# Copper-exposed versus untreated Cupriavidus metallidurans CH34 in mineral water after 5 hours

Cupriavidus metallidurans CH34 is a soil bacterium studied for its extensive heavy-metal resistance. Low concentrations of copper ions drive cells suspended in mineral water into a viable-but-nonculturable state, in which they remain alive but cannot form colonies, and from which they later recover spontaneously. This comparison contrasts whole-cell proteomes of copper-exposed and untreated cells in mineral water after 5 hours.

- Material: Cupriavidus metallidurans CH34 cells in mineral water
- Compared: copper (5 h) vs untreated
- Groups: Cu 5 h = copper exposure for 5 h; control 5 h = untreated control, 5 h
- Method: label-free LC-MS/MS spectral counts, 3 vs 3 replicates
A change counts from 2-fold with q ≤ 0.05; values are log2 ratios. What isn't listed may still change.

Of 2570 proteins compared, 3 were higher and 14 lower in “Cu 5 h” than in “control 5 h”.

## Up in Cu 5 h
- pilJ, Type IV pilus transmembrane protein PilJ [Q1LQL8] [+1.5]
- Rmet_0372, Import inner membrane translocase, subunit Tim44 [Q1LRG8] [+1.2]

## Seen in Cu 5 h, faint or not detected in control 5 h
- Rmet_5877, Putative branched-chain amino acid ABC transporter, periplasmic component [Q1LAU0] [3/3 replicates]

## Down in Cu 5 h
- Rmet_4584, Amino acid ABC transporter permease [Q1LEI0] [-3.7]
- Rmet_2016, Uncharacterized protein [Q1LLT1] [-3.1]
- acxC, Acetone carboxylase gamma subunit [Q1LFV2] [-3.0]
- bzdA, Benzoate-CoA ligase family [Q1LP16] [-2.7]
- fdhA, Formate dehydrogenase alpha subunit (Fe4S4 domain) [Q1LJP2] [-2.2]
- acxB, Acetone carboxylase alpha subunit (Or Hydantoinase B/oxoprolinase) [Q1LFV3] [-2.1]
- hoxQ, HoxQ protein involved in nickel incorporation into hydrogenase-1 proteins(Belongs to CMGI-2) [Q1LNV1] [-2.1]
- coxS, Putative carbon monoxide dehydrogenase, 2Fe-2S iron-sulfur small subunit [Q1LRH5] [-2.0]
- Rmet_0690, Putative amino-acid-binding periplasmic abc transporter protein [Q1LQK0] [-1.8]
- Rmet_0218, ABC-type transporter, periplasmic component: HAAT family [Q1LRX2] [-1.7]
- acxA, Acetone carboxylase beta subunit [Q1LFV4] [-1.5]
- Rmet_3513, ABC-type transporter, periplasmic component [Q1LHJ1] [-1.2]
- aldB, Aldehyde dehydrogenase 2 (ACDH-II) [Q1LCY9] [-1.2]
- tctC, Periplasmic tricarboxylate binding receptor (TctC) [Q1LHF5] [-1.2]

Few proteins differ at this time point. Several of the decreases fall on enzymes of alternative energy metabolism: acetone carboxylase subunits, formate dehydrogenase, a carbon monoxide dehydrogenase subunit and the hydrogenase maturation protein HoxQ. The type IV pilus protein PilJ is higher with copper.